# Glucose--fructose oxidoreductase (gfo) in Zymomonas mobilis [Q07982]

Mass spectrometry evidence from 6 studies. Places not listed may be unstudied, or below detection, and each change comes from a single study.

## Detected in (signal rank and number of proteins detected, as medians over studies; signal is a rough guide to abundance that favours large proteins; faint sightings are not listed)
  cultured cells [#26 of 1500 (6 studies, 18 to 50)]

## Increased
  Zymomonas mobilis ZM4 cultures grown anaerobically | 25% hydrolysate vs minimal medium | 1.7x (n=3)
  Zymomonas mobilis ZM4 cultures grown anaerobically | 50% hydrolysate vs minimal medium | 1.8x (n=3)
  Zymomonas mobilis ZM4 cultures grown anaerobically | 100% hydrolysate vs minimal medium | 2.1x (n=3)

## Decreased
  cell pellets of Zymomonas mobilis ZM4 expressing Caulobacter crescentus glycosyl hydrolase GH3 | cellobiose-adapted growth vs glucose growth | 1.8x (n=3)
  extracellular fraction (culture supernatant) of Zymomonas mobilis ZM4 expressing Caulobacter crescentus glycosyl hydrolase GH3 | cellobiose-adapted growth vs glucose growth | 3x (n=3)
  extracellular fraction (culture supernatant) of Zymomonas mobilis ZM4 expressing Caulobacter crescentus glycosyl hydrolase GH3 | sucrose-adapted growth vs glucose growth | 2.5x (n=3)
  Zymomonas mobilis ZM4 cells grown in rich medium with glucose | aerobic vs anaerobic growth, rich medium, growth phase | 2.8x (n=3)
  Zymomonas mobilis ZM4 cells grown in rich medium with glucose | aerobic vs anaerobic growth, rich medium, stationary phase | 2.9x (n=3)
  Zymomonas mobilis ZM4 cultures grown anaerobically | 0.1 M isobutanol vs untreated minimal medium | 1.6x (n=4)
  Zymomonas mobilis ZM4 cultures grown anaerobically | 0.15 M isobutanol vs untreated minimal medium | 2.2x (n=4)